Fish oil feeding and lipids of normal-appearing colon in azoxymethane-treated rats

Rats given the colon carcinogen azoxymethane (AOM) were fed a diet with or without fish oil, and colon tissue that looked normal was collected. Fish oil is a source of the omega-3 fatty acids eicosapentaenoic acid (20:5) and docosahexaenoic acid (22:6).

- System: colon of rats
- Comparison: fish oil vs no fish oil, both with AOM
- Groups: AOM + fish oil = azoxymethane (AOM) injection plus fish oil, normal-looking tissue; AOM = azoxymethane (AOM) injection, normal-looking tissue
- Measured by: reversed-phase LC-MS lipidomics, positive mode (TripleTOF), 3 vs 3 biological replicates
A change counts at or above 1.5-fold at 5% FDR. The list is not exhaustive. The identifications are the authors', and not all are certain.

Of 264 compounds tested, 50 were higher and 36 lower in “AOM + fish oil” than in “AOM”.

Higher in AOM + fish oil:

| Name | Fold | Same direction in | q |
| --- | --- | --- | --- |
| TG 62:13 | 59x | 3/3 | 0.004 |
| TG 60:12 | 51x | 3/3 | 3e-05 |
| TG 56:10 | 46x | 3/3 | 0.0001 |
| TG 60:13 | 45x | 3/3 | 0.0001 |
| TG 58:11 | 34x | 3/3 | 3e-05 |
| TG 60:11 | 31x | 3/3 | 0.0001 |
| TG 56:11 | 24x | 3/3 | 0.002 |
| TG 56:9 | 22x | 3/3 | 9e-05 |
| TG 53:7 | 22x | 3/3 | 9e-05 |
| TG 54:8 | 15x | 3/3 | 9e-05 |
| DG 34:6 | 13x | 3/3 | 0.0003 |
| TG 58:10 | 13x | 3/3 | 5e-05 |
| DG 36:6 | 13x | 3/3 | 0.01 |
| TG 55:7 | 11x | 3/3 | 0.0001 |
| TG 58:9 | 10x | 3/3 | 0.0001 |
| TG 57:7 | 10x | 3/3 | 0.0004 |
| TG 52:7 | 8.8x | 3/3 | 0.0001 |
| DG 40:7 | 7.2x | 3/3 | 0.0009 |
| TG 58:8 | 7x | 3/3 | 0.0001 |
| DG 38:7 | 6.7x | 3/3 | 0.005 |
| TG 54:7 | 6.5x | 3/3 | 0.0001 |
| PC 40:9 | 6.2x | 3/3 | 0.002 |
| DG 40:8 | 5.7x | 3/3 | 0.007 |
| TG 53:6 | 5.4x | 3/3 | 0.001 |
| TG 56:8 | 5.2x | 3/3 | 0.0004 |
| TG 60:10 | 4.9x | 3/3 | 0.003 |
| PC 42:11 | 4.8x | 3/3 | 0.007 |
| TG 56:7 | 4.3x | 3/3 | 0.0002 |
| DG 34:5 | 4.2x | 3/3 | 0.007 |
| PC 38:7 | 3.9x | 3/3 | 0.01 |
| TG 58:7 | 3.6x | 3/3 | 0.0007 |
| TG 60:8 | 3.6x | 3/3 | 0.01 |
| PC 37:6 | 3.5x | 3/3 | 0.003 |
| TG 52:6 | 3.4x | 3/3 | 0.0007 |
| TG 60:7 | 3.4x | 3/3 | 0.01 |
| DG 32:6 | 3.3x | 3/3 | 0.02 |
| DG 38:6 | 3.2x | 3/3 | 0.007 |
| PC P-19:0 | 3.1x | 3/3 | 0.04 |
| PC 35:5 | 3x | 3/3 | 0.01 |
| TG 58:12 | 2.8x | 3/3 | 0.009 |
| PE 36:5 | 2.5x | 3/3 | 0.01 |
| PE 38:7 | 2.4x | 3/3 | 0.02 |
| PS 38:6 | 2.2x | 3/3 | 0.02 |
| PE 40:6 | 2.2x | 3/3 | 0.007 |
| DG 40:6 | 2x | 3/3 | 0.02 |
| TG 49:1 | 2x | 3/3 | 0.02 |
| TG 56:6 | 1.9x | 3/3 | 0.02 |
| DG 36:5 | 1.8x | 3/3 | 0.04 |
| TG 49:2 | 1.8x | 3/3 | 0.03 |
| PC 42:10 | 1.7x | 3/3 | 0.03 |

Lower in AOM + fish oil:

| Name | Fold | Same direction in | q |
| --- | --- | --- | --- |
| CE 16:0 | 4.8x | 3/3 | 0.02 |
| LPC 22:4 | 3.6x | 3/3 | 0.006 |
| TG 54:5 | 3.2x | 3/3 | 0.0004 |
| TG 42:1 | 3x | 3/3 | 0.003 |
| TG 42:2 | 2.9x | 3/3 | 0.005 |
| TG 40:0 | 2.9x | 3/3 | 0.007 |
| TG 54:1 | 2.9x | 3/3 | 0.03 |
| TG 40:1 | 2.8x | 3/3 | 0.02 |
| CE 20:2 | 2.8x | 3/3 | 0.02 |
| CE 24:1 | 2.8x | 3/3 | 0.03 |
| TG 42:0 | 2.7x | 3/3 | 0.004 |
| DG 36:3 | 2.7x | 3/3 | 0.02 |
| TG 54:0 | 2.6x | 3/3 | 0.04 |
| DG 30:2 | 2.6x | 3/3 | 0.03 |
| TG 56:0 | 2.6x | 3/3 | 0.02 |
| TG 44:2 | 2.5x | 3/3 | 0.007 |
| TG 58:5 | 2.5x | 3/3 | 0.003 |
| TG 48:3 | 2.5x | 3/3 | 0.002 |
| TG 46:1 | 2.5x | 3/3 | 0.003 |
| DG 40:4 | 2.5x | 3/3 | 0.007 |
| TG 44:1 | 2.4x | 3/3 | 0.002 |
| TG 48:2 | 2.3x | 3/3 | 0.003 |
| TG 46:3 | 2.3x | 3/3 | 0.008 |
| TG 54:4 | 2.2x | 3/3 | 0.007 |
| TG 50:4 | 2.2x | 3/3 | 0.007 |
| TG 52:4 | 2.2x | 3/3 | 0.006 |
| TG 46:2 | 2.2x | 3/3 | 0.004 |
| TG 54:2 | 2.1x | 3/3 | 0.007 |
| DG 36:2 | 2.1x | 3/3 | 0.04 |
| SM 36:2 | 2.1x | 3/3 | 0.01 |
| TG 56:3 | 2x | 3/3 | 0.01 |
| TG 56:4 | 2x | 3/3 | 0.009 |
| TG 56:5 | 2x | 3/3 | 0.01 |
| TG 54:3 | 1.9x | 3/3 | 0.02 |
| TG 50:3 | 1.8x | 3/3 | 0.03 |
| PE 38:4 | 1.7x | 3/3 | 0.03 |

Increases are dominated by very unsaturated triacylglycerols such as TG 62:13 and TG 60:12, along with diacylglycerols like DG 34:6 and DG 36:6 and phosphatidylcholines such as PC 40:9, consistent with incorporation of dietary omega-3 chains. Decreases fall mainly on saturated or less unsaturated triacylglycerols and on cholesteryl esters such as CE 16:0. Lipids are annotated by total carbons and double bonds, so individual chains are not resolved.